**Particulate metabolites in sea-ice meltwater compared with surface seawater near Palmer Station, Antarctica**

Particulate matter was filtered from surface water next to a melting pan of landfast sea ice and from open surface seawater nearby. Metabolites were measured with a targeted HILIC LC-MS panel in positive mode. The fresher meltwater holds a different, dinoflagellate-rich community from that of the open seawater.

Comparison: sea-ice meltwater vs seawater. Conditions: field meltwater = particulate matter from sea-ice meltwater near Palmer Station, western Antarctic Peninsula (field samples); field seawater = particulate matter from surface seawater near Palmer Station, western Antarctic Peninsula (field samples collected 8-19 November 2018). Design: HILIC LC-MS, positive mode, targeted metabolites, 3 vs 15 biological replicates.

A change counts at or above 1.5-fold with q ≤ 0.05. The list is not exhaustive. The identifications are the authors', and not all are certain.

Of 66 compounds tested, 2 were higher and 22 lower in “field meltwater” than in “field seawater”.

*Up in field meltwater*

| Name | Factor |
| --- | --- |
| Muramic acid | 3.2x |
| Anserine | 3x |

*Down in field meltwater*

| Metabolite | Factor |
| --- | --- |
| Glycerophosphocholine | 31x |
| Alanine | 23x |
| Glutathione disulfide | 17x |
| beta-Alanine | 17x |
| Proline | 14x |
| Asparagine | 8.7x |
| Nicotinic acid or Nicotinamide | 7.8x |
| Homoserine | 7.6x |
| Threonine | 7.5x |
| Tyrosine | 7.5x |
| Glucosylglycerol | 6.9x |
| Glutamine | 6.2x |
| S-Adenosylhomocysteine | 6x |
| N-Acetylglucosamine | 5.9x |
| Glutamic acid | 5.3x |
| Homarine | 4.2x |
| Betonicine | 3.9x |
| Methionine | 3.6x |
| Methionine sulfoxide | 3.3x |
| Cystathionine | 2.9x |
| Trimethylamine N-oxide | 2.5x |
| Creatine | 2.4x |

Many measured compounds are lower in meltwater particles (22 of 66), including the osmolytes glucosylglycerol, proline and homarine and amino acids such as alanine, which fits reduced compatible-solute pools at low salinity. Muramic acid, a bacterial cell-wall component, is one of two compounds that are higher. The meltwater was sampled at a single site and the seawater over about eleven days, so differences in community, date and location are mixed with the salinity effect.